A0A0R4J3D2 – Sm domain-containing protein, Glycine max

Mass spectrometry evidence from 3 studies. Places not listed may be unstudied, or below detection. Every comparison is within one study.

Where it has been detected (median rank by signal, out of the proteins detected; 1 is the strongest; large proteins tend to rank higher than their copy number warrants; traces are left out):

  seed [rank 1300 of 3500 (1 study)]
  leaf [rank 2800 of 7200 (1 study)]
  alternative protein food [rank 2200 of 4300 (1 study)]